**Mus musculus Col6a2 (Collagen alpha-2(VI) chain) [Q02788]**

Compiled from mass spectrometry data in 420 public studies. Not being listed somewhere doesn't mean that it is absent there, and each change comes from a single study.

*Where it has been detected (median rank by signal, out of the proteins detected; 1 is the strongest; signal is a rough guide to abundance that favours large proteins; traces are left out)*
- cornea (Mus musculus with Homo sapiens) [no. 6 of 830 (1 study)]
- cornea [no. 8 of 1000 (2 studies, 7 to 8)]
- tendon [no. 18 of 2300 (3 studies, 9 to 270)]
- ear dermis [no. 23 of 2000 (1 study)]
- superior mesenteric artery [no. 26 of 2400 (1 study)]
- aortic root [no. 31 of 2400 (1 study)]
- nucleus pulposus [no. 44 of 4300 (1 study)]
- gonadal white adipose tissue [no. 22 of 1000 (1 study)]
- back skin dermis [no. 33 of 1900 (1 study)]
- aortic arch [no. 36 of 1700 (3 studies, 15 to 130)]
- forepaw [no. 54 of 3500 (1 study)]
- skin [no. 52 of 2600 (4 studies, 47 to 76)]
- cecum [no. 67 of 4200 (1 study)]
- carotid artery [no. 19 of 300 (1 study)]
- sciatic nerve [no. 96 of 5500 (6 studies, 71 to 1500)]
- paw skin [no. 110 of 6900 (2 studies)]
- back skin [no. 88 of 3600 (1 study)]
- jejunum [no. 110 of 5400 (3 studies, 110 to 330)]
- kidney glomerulus [no. 140 of 8800 (1 study)]
- intestinal smooth muscle [no. 49 of 960 (1 study)]
- intestinal crypt (Paneth cell-enriched) [no. 50 of 1000 (1 study)]
- small mesenteric artery [no. 52 of 1100 (1 study)]
- colon (Mus musculus with Citrobacter rodentium) [no. 110 of 4700 (1 study)]
- stomach [no. 140 of 7700 (3 studies, 130 to 360)]
- flexor digitorum brevis muscle [no. 65 of 1700 (1 study)]
- glomeruli [no. 160 of 9700 (1 study)]
- ileum [no. 73 of 1600 (3 studies, 69 to 220)]
- ileum (Mus musculus with Schistosoma mansoni) [no. 63 of 1100 (1 study)]
- cecal submucosal edema [no. 89 of 2100 (1 study)]
- aorta [no. 110 of 2800 (6 studies, 13 to 480)]
- gonadal white adipocytes [no. 180 of 7600 (1 study)]
- fibroblasts [no. 190 of 7900 (1 study)]
- adipose tissue [no. 180 of 6500 (1 study)]
- dorsal root ganglion [no. 200 of 7900 (3 studies, 150 to 3100)]
- epididymal white adipose tissue [no. 160 of 4800 (5 studies, 120 to 880)]
- triceps brachii muscle [no. 100 of 2000 (1 study)]
- thoracic aorta [no. 160 of 4400 (2 studies, 12 to 300)]
- gonadal adipose tissue [no. 190 of 6400 (1 study)]
- subcutaneous white adipose tissue [no. 190 of 6100 (3 studies, 130 to 560)]
- mesangial cells [no. 150 of 3500 (1 study)]
- periodontal ligament [no. 57 of 500 (1 study)]
- proximal colon [no. 200 of 5900 (1 study)]
- humerus [no. 45 of 240 (1 study)]
- colon [no. 170 of 3300 (12 studies, middle half 130 to 980)]
- skin fibroblasts [no. 220 of 5400 (1 study)]
- ovary [no. 250 of 6900 (2 studies, 140 to 360)]
- intestinal villus [no. 100 of 1000 (1 study)]
- hepatocellular carcinoma tumor [no. 100 of 1100 (1 study)]
- right atrium [no. 290 of 5500 (2 studies, 200 to 380)]
- extensor digitorum longus muscle [no. 240 of 3400 (2 studies, 190 to 300)]
- gastrocnemius muscle [no. 220 of 2700 (7 studies, 120 to 420)]
- spleen [no. 370 of 7000 (8 studies, middle half 190 to 680)]
- thymus [no. 420 of 7900 (2 studies, 390 to 440)]
- right ventricle [no. 330 of 4800 (4 studies, 260 to 940)]
- diaphragm [no. 370 of 6100 (1 study)]
- skeletal muscle [no. 290 of 3200 (16 studies, middle half 190 to 670)]
- distal colon [no. 390 of 6000 (1 study)]
- lung [no. 370 of 5400 (20 studies, middle half 200 to 1300)]
- soleus muscle [no. 300 of 3500 (8 studies, middle half 210 to 390)]
- left ventricle [no. 360 of 4700 (6 studies, 250 to 1200)]
- muscle [no. 320 of 3500 (2 studies, 160 to 470)]
- heart [no. 310 of 3400 (33 studies, middle half 280 to 480)]
- left atrium [no. 390 of 5300 (2 studies, 200 to 580)]
- sublingual gland [no. 340 of 3900 (1 study)]
- prostate [no. 300 of 3100 (2 studies, 260 to 340)]
- brown adipose tissue [no. 390 of 4500 (10 studies, middle half 340 to 620)]
- middle cerebral artery [no. 200 of 1100 (1 study)]
- submandibular gland [no. 390 of 3900 (1 study)]
- quadriceps muscle [no. 350 of 3100 (3 studies, 280 to 530)]
- large intestine [no. 560 of 7300 (1 study)]
- tibialis anterior muscle [no. 290 of 1900 (4 studies, 240 to 310)]
- heart left ventricle [no. 380 of 2900 (7 studies, 160 to 1200)]
- visceral adipose tissue [no. 580 of 6300 (2 studies, 320 to 830)]
- small intestine [no. 570 of 6000 (2 studies, 330 to 810)]
- testis [no. 520 of 4700 (8 studies, middle half 420 to 680)]
- muscle-tendon junction [no. 480 of 3400 (1 study)]
- glomerulus [no. 530 of 4200 (5 studies, 250 to 670)]
- subcutaneous adipose tissue [no. 670 of 6200 (2 studies, 450 to 890)]
- trachea [no. 310 of 1300 (1 study)]
- 3T3-L1 adipocytes [no. 480 of 3000 (1 study)]
- skeletal muscle fibers [no. 340 of 1500 (3 studies, 110 to 860)]
- kidney tubules [no. 760 of 6100 (2 studies, 730 to 780)]
- lacrimal gland [no. 380 of 1500 (1 study)]
- heart infarct border zone [no. 560 of 2900 (1 study)]
- kidney [no. 800 of 5800 (19 studies, middle half 590 to 1100)]
- pancreas [no. 920 of 7400 (2 studies, 910 to 920)]
- lymph node fibroblastic reticular cells [no. 570 of 2800 (1 study)]
- NCU10K cells [no. 670 of 3600 (1 study)]
- mammary xenograft tumor (Homo sapiens with Mus musculus) [no. 1100 of 8100 (1 study)]
- blood plasma [no. 460 of 1400 (2 studies, 210 to 700)]
- NIH-3T3 cells [no. 840 of 4900 (7 studies, 580 to 2100)]
- podocytes [no. 740 of 3500 (1 study)]
- intestine [no. 1000 of 6000 (4 studies, 740 to 1300)]
- pancreatic islets [no. 1100 of 5700 (4 studies, 190 to 3600)]
- cardiac outflow tract [no. 1100 of 6200 (1 study)]
- ascites [no. 560 of 1500 (2 studies, 550 to 580)]
- cardiomyocytes [no. 640 of 1800 (3 studies, 230 to 1600)]
- glomerular endothelial cells [no. 1000 of 4000 (1 study)]
- kidney cortex [no. 710 of 1700 (2 studies, 670 to 760)]
- liver [no. 1200 of 4800 (71 studies, middle half 920 to 1800)]
- spinal cord [no. 1400 of 5300 (2 studies, 580 to 2200)]
- embryo head [no. 1700 of 7400 (1 study)]
- tenocytes [no. 1600 of 6200 (1 study)]
- abscess interface (Mus musculus with Staphylococcus aureus) [no. 940 of 2200 (1 study)]
- calvarial osteoblasts [no. 1500 of 4800 (1 study)]
- bronchoalveolar lavage fluid [no. 930 of 1900 (2 studies, 230 to 1600)]
- neuroblastoma tumor [no. 2000 of 8200 (2 studies, 710 to 3200)]
- E0771 cells [no. 1700 of 6000 (1 study)]
- MPC3 cells [no. 1100 of 2500 (1 study)]
- lung tumor [no. 1600 of 5000 (2 studies, 460 to 2700)]
- circle of Willis [no. 1500 of 4000 (1 study)]
- kidney abscess (Mus musculus with Staphylococcus aureus) [no. 1100 of 2100 (1 study)]
- primary myoblasts [no. 1500 of 4100 (1 study)]
- cerebral microvessels [no. 1200 of 2300 (1 study)]
- calvaria [no. 1700 of 4600 (1 study)]
- bone marrow [no. 1900 of 6200 (3 studies, 1100 to 2200)]
- embryonic fibroblasts [no. 2100 of 6400 (19 studies, middle half 1300 to 2600)]
- pancreatic epithelial cells [no. 1900 of 5400 (1 study)]
- rectus femoris muscle [no. 1400 of 2700 (1 study)]
- lung fibroblasts [no. 2300 of 7100 (1 study)]
- cerebrospinal fluid [no. 1200 of 1900 (3 studies, 1100 to 1200)]
- pericytes [no. 2000 of 5000 (1 study)]
- tail tendon [no. 1300 of 2300 (1 study)]
- blood myeloid cells [no. 2200 of 6000 (1 study)]
- MEF cells [no. 2100 of 5100 (1 study)]
- synovial fluid [no. 1300 of 2000 (1 study)]
- granulosa cells [no. 1700 of 3200 (1 study)]
- forearm bone [no. 2500 of 6400 (1 study)]
- C2C12 myotubes [no. 2300 of 5400 (2 studies, 1400 to 3300)]
- liver-recruited macrophages [no. 2200 of 4600 (1 study)]
- cortical astrocytes [no. 2700 of 6500 (1 study)]
- CLU177 cells [no. 2200 of 4100 (1 study)]
- peripheral nerve [no. 1900 of 2900 (1 study)]
- alveolar type 2 cells [no. 2200 of 3700 (1 study)]
- pelvis [no. 2900 of 6100 (1 study)]
- forebrain [no. 3300 of 7600 (1 study)]
- spermatogonia [no. 3700 of 7300 (1 study)]
- brain [no. 3800 of 6900 (11 studies, middle half 2800 to 4400)]
- bone marrow-derived macrophages [no. 4100 of 7800 (1 study)]
- splenic red pulp macrophages [no. 3800 of 6400 (1 study)]
- cerebellum [no. 3800 of 6300 (2 studies, 3500 to 4200)]
- cerebral cortex [no. 4300 of 7000 (5 studies, 3600 to 5000)]
- ML-1 cells [no. 4800 of 7000 (1 study)]
- spermatocytes [no. 4900 of 7000 (1 study)]

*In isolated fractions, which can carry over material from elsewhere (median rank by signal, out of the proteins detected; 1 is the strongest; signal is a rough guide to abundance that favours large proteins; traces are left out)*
- adipocytes, extracellular vesicles [no. 2 of 1800 (1 study)]
- MC3T3-E1 cells, matrix vesicles [no. 2 of 1600 (1 study)]
- tail tendon, soluble fraction [no. 7 of 2600 (1 study)]
- lung, extracellular vesicles [no. 17 of 2600 (1 study)]
- pancreas, extracellular matrix-enriched fraction [no. 12 of 1200 (1 study)]
- tail tendon, high salt/SDS extract [no. 13 of 1100 (1 study)]
- spleen, amyloid fibrils [no. 4 of 77 (1 study)]
- liver, decellularized extracellular matrix [no. 5 of 87 (1 study)]
- pancreas, extracellular matrix [no. 8 of 200 (1 study)]
- MC3T3-E1 osteoblasts, extracellular vesicles [no. 15 of 650 (1 study)]
- heart, decellularized extracellular matrix [no. 34 of 2600 (1 study)]
- 3T3-J2 fibroblasts, culture medium [no. 22 of 1100 (1 study)]
- prostate dorsolateral lobe, extracellular matrix [no. 23 of 1200 (1 study)]
- dermal fibroblasts, extracellular matrix [no. 9 of 110 (1 study)]
- gonadal white adipocytes, culture medium [no. 82 of 6900 (1 study)]
- urinary bladder, integral membranes [no. 59 of 1800 (1 study)]
- SCLC cells, extracellular vesicles [no. 72 of 2300 (1 study)]
- HEp3 xenograft tumor, extracellular matrix (Homo sapiens with Mus musculus) [no. 24 of 180 (1 study)]
- liver, extracellular matrix [no. 98 of 2800 (1 study)]
- T cells, extracellular vesicles [no. 49 of 620 (1 study)]
- skeletal muscle, insoluble fraction [no. 96 of 1800 (1 study)]
- kidney, decellularized extracellular matrix [no. 26 of 110 (1 study)]
- lung, nuclear extract [no. 220 of 7400 (1 study)]
- heart, amyloid fibrils [no. 46 of 310 (1 study)]
- skeletal muscle, integral membranes [no. 90 of 1100 (1 study)]
- pancreas, soluble fraction [no. 180 of 4000 (1 study)]
- dermal fibroblasts, culture medium [no. 110 of 1200 (2 studies, 78 to 140)]
- spleen, integral membranes [no. 160 of 2200 (1 study)]
- fibroblasts, culture medium [no. 160 of 1900 (2 studies, 150 to 160)]
- intestine, integral membranes [no. 170 of 1900 (1 study)]
- lung, integral membranes [no. 220 of 2200 (1 study)]
- Melan-A cells, extracellular vesicles [no. 150 of 830 (1 study)]
- C2C12 cells, extracellular vesicles [no. 140 of 540 (1 study)]
- triceps brachii muscle, myofibrillar fraction [no. 130 of 460 (1 study)]
- 67NR cells, extracellular vesicles [no. 150 of 510 (1 study)]
- C2C12 myotubes, culture medium [no. 250 of 1200 (1 study)]
- placenta, extracellular vesicles [no. 270 of 1200 (1 study)]
- TKE2 cells, extracellular vesicles [no. 270 of 1200 (1 study)]
- sciatic nerve, myelin [no. 250 of 1000 (1 study)]
- bone marrow neutrophils, neutrophil extracellular traps (Mus musculus with SFTS virus) [no. 520 of 4200 (1 study)]
- astrocytes, culture medium [no. 490 of 3400 (1 study)]
- embryonic fibroblasts, culture medium [no. 410 of 2300 (2 studies, 160 to 650)]
- skeletal muscle, myofibrillar fraction [no. 290 of 1100 (1 study)]
- heart, membranes [no. 540 of 3800 (2 studies, 410 to 670)]
- MC38 cells, culture medium [no. 390 of 1800 (1 study)]
- kidney, nuclear extract [no. 820 of 7200 (1 study)]
- brain endothelial cells, extracellular vesicles [no. 710 of 4900 (1 study)]
- brown adipose tissue, mitochondria [no. 690 of 4300 (1 study)]
- spinal cord, insoluble fraction [no. 700 of 3800 (1 study)]
- primary myoblasts, cytoplasm [no. 740 of 3800 (1 study)]
- heart, mitochondria [no. 610 of 2500 (2 studies, 430 to 780)]
- brain, extracellular vesicles [no. 860 of 3700 (1 study)]
- brown adipocytes, mitochondria [no. 800 of 3200 (1 study)]
- hepatic stellate cells, cytosol [no. 790 of 3100 (1 study)]
- heart left ventricle, soluble fraction [no. 990 of 3800 (1 study)]
- liver, nuclear extract [no. 1800 of 6500 (1 study)]
- brain microvessels, microvascular fragments [no. 2300 of 9100 (1 study)]

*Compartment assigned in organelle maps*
- plasma membrane [liver]

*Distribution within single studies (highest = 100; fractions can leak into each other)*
- right atrium 100, left atrium 83, right ventricle 44, left ventricle 29
- mesangial cells 100, podocytes 17, glomerular endothelial cells 13
- kidney 100, liver 44, brain 14
- intestinal smooth muscle 100, intestinal crypt (Paneth cell-enriched) 92, intestinal villus 43
- tendon 100, muscle-tendon junction 39, skeletal muscle 24
- kidney 100, liver 59, brain 21
- stomach 100, subcutaneous white adipose tissue 98, gonadal adipose tissue 72, lung 72, down to brain 2
- sciatic nerve 100, paw skin 49, dorsal root ganglion 27, dorsal spinal cord 2

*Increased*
- conditioned medium of lethally irradiated mouse 3T3-J2 fibroblast feeder cells; low-quality vs standard-quality feeder layer, medium at 6 h: 4.2-fold (n=3)
- conditioned medium of lethally irradiated mouse 3T3-J2 fibroblast feeder cells; low-quality vs standard-quality feeder layer, medium at 16 h: 4.9-fold (n=3)
- secreted proteins in concentrated culture supernatant of mouse 9091 pancreatic cancer cells; trametinib plus nintedanib (3 days) vs untreated: 2.4-fold (n=3)
- secreted proteins in concentrated culture supernatant of mouse 9091 pancreatic cancer cells; trametinib plus nintedanib (7 days) vs untreated: 4.3-fold (n=3)
- amniotic fluid of mouse fetuses; day 15 vs day 13: 4-fold (n=3)
- amniotic fluid of mouse fetuses; day 17 vs day 15: 5.1-fold (n=3)
- amniotic fluid of mouse fetuses; day 17 vs day 11: 13-fold (n=3)
- primary B cells from mouse lymph nodes; activated vs naive: quantified only in Activated control (n=3)
- C2C12 mouse myoblast cells; Zbed6 knockout vs wild type: 5.2-fold
- C2C12 mouse myotubes; T-cadherin siRNA vs control siRNA: 1.6-fold (n=4)
- hearts of C57BL/6J mice; Ant1 knockout vs wild type: 4.6-fold (n=3)
- decellularized extracellular matrix of heart tissue from mice; aged (24 months) vs young (2 months): 2.3-fold (n=3)
- hearts of mice; AAV wild-type Rbm20 vs PBS, in wild-type mice: 1.4-fold (n=4)
- hearts of mice; Rbm20-R636Q homozygous (DCM) vs wild type, both given PBS: 1.5-fold (n=4)
- kidney of adult mice; unilateral ureteral obstruction vs sham operation: 3.7-fold (n=5)
- left atrium of male C57BL/6J mice; old (20 months) vs young (3 months): 1.7-fold (n=5)
- left ventricle of male C57BL/6J mice; old (20 months) vs young (3 months): 1.9-fold (n=5)
- liver of mice; advanced NASH (fibrotic) vs normal: 1.9-fold (n=8)
- liver of adult male mice; fast food-mimicking diet vs low-fat diet, both at 22 °C for 24 weeks: 1.6-fold (n=6)
- NIH 3T3 mouse fibroblasts embedded in 3D collagen type I matrices; stiff vs soft collagen matrix, both in normoxia: 1.7-fold (n=3)
- NIH 3T3 mouse fibroblasts embedded in 3D collagen type I matrices; stiff vs soft collagen matrix, both in anoxia: 1.8-fold (n=3)
- pancreatic islets of female mice; beta-cell Vps41 knockout vs floxed control: 4.1-fold (n=3)
- right ventricle of male C57BL/6J mice; old (20 months) vs young (3 months): 1.7-fold (n=5)
- sciatic nerve of C57BL/6J mice; 14-week-old vs 4-week-old females: 1.6-fold (n=3)
- laser-microdissected type IIa fibers of soleus and tibialis anterior muscle from mice; homozygous R349P desmin knock-in vs wild type, type IIa fibers: 2.9-fold (n=3)
- testis of 11-month-old male mice; human aromatase overexpression (AROM+) vs wild type: 9.3-fold (n=3)
- ventricular septum of male C57BL/6J mice; old (20 months) vs young (3 months): 1.9-fold (n=5)

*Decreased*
- mouse 661W photoreceptor-derived cells; 50 uM H2O2 for 12 h vs untreated: 1.6-fold (n=3)
- aorta arch of adult male Ldlr-/- mice; high-fat diet vs normal chow diet: 1.5-fold (n=5)
- small extracellular vesicles from mouse brain endothelial cells; 1 µM angiotensin II vs control: 1.7-fold (n=3)
- colon of adult C57BL/6 mice; DSS-induced colitis vs healthy control: 1.8-fold (n=2)
- decellularized extracellular matrix of colon from mice; DSS colitis day 10 vs healthy: 2-fold (n=5)
- decellularized extracellular matrix of colon from mice; DSS colitis day 80 vs healthy: 2-fold (n=5)
- mouse embryonic fibroblasts with wild-type eIF2α (S/S); 200 nM halofuginone (5 h) vs untreated, in eIF2α S/S cells: 2.1-fold (n=2)
- ultrapure mitochondria isolated from hearts of 17-week-old mice; Ssbp1 knockout vs control: 2-fold (n=5)
- inguinal white adipose tissue of adult male C57BL/6J mice; high-fat diet-induced obesity vs chow-fed control: 2.1-fold (n=5)
- intestinal epithelial cells isolated from the colon of mice; wild-type Citrobacter rodentium infection vs uninfected: 1.6-fold (n=2)
- extracellular vesicles from J774 mouse macrophage cultures; Coxiella burnetii infection vs uninfected: 2-fold
- lung of adult male C57BL/6 mice; LPS plus insulin vs saline control: 1.8-fold (n=3)
- mouse embryonic fibroblast (MEF) cells; osmotic stress (sucrose 450 mosm/L, 24 h) vs control medium, both mock transfected: 4.6-fold (n=5)
- mouse embryonic fibroblast (MEF) cells; osmotic stress (sucrose 450 mosm/L, 24 h) vs control medium, both Bpgm knockdown: 3.5-fold (n=5)
- mouse NIH-3T3 fibroblasts; valinomycin vs vehicle: quantified only in DMSO control (n=3)
- mouse NIH/3T3 fibroblasts; cycloheximide vs control: 3-fold (n=4)
- conditioned medium of cultured pancreatic cancer cells derived from KPCP mouse tumors; BB94 vs DMSO: 2.2-fold (n=3)
- primary hepatocytes isolated from liver of adult male C57BL/6NTac mice and 2D-cultured vs liver of adult male C57BL/6NTac mice; 24 h 2D culture of primary hepatocytes vs whole liver: 1.8-fold (n=8)
- subcutaneous white adipose tissue of male C57BL/6J mice; cold (5 °C) vs thermoneutral (30 °C), 3 weeks: 1.6-fold (n=5)
- tail tendon of 18-week-old female C57BL/6J mice, high-salt and SDS extract fraction; oim/oim vs wild type, C57BL/6J background: 2.2-fold (n=3)

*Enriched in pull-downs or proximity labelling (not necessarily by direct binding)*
- anti-FLAG pull-downs from Atg7 knockout mouse embryonic fibroblasts; ATG7(2) pull-down vs empty vector pull-down: 2-fold (n=3)
- lung tissue of mice; ECM enrichment vs non-enriched lysate: 2-fold (n=6, technical repeats)
- sciatic nerve axoplasm of mice, pulled down with biotinylated RNA; B2 SINE 5' fragment RNA pull-down vs biotin-only pull-down: 3.2-fold (n=3)
- sciatic nerve axoplasm of mice, pulled down with biotinylated RNA; B2 SINE 3' fragment RNA pull-down vs biotin-only pull-down: 2.9-fold (n=3)

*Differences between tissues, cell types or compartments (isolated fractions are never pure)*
- Mus musculus; brain capillary fraction vs whole brain lysate: 20-fold higher (n=4)
- Salmonella-infected cecal mucosa of adult C57BL/6 mice, laser-capture microdissected, day 3 after infection; FnBPA5-positive vs FnBPA5-negative regions: 2.2-fold higher (n=4)
- Mus musculus; dorsal spinal cord vs dorsal root ganglia: 17-fold lower (n=6)
- laser-capture microdissected regions of mouse small intestine; crypt region (Paneth cell-enriched) vs villi: 1.8-fold higher (n=3)
- Mus musculus; kidney vs brain: 7-fold higher (n=2)
- Mus musculus; kidney vs brain: 4.8-fold higher (n=2)
- Mus musculus nuclear extract; kidney vs liver, ZT4: 3-fold higher (n=3)
- Mus musculus nuclear extract; kidney vs liver, ZT7: 6.1-fold higher (n=3)
- Mus musculus nuclear extract; kidney vs liver, ZT10: 2-fold higher (n=3)
- heart tissue of mice; left atrium vs left ventricle: 2.8-fold higher (n=3)
- Mus musculus; liver vs brain: 3.1-fold higher (n=2)
- Mus musculus; liver vs brain: 2.8-fold higher (n=2)
- Mus musculus membranes; lung vs liver: 170-fold higher (n=3)
- Mus musculus nuclear extract; lung vs liver, ZT7: 13-fold higher (n=3)
- Mus musculus nuclear extract; lung vs liver, ZT10: 19-fold higher (n=3)
- Mus musculus; mesangial cells vs endothelial cells: 7.4-fold higher (n=5)
- heart tissue of mice; right atrium vs right ventricle: 2.3-fold higher (n=3)
- Mus musculus; epithelial cell-enriched fraction vs whole jejunum tissue: 22-fold lower (n=9)
- soleus muscle of mice, dissected into parts; tendon vs central muscle: 4.1-fold higher (n=4)
- soleus muscle of mice, dissected into parts; tendon vs muscle-tendon junction: 2.3-fold higher (n=4)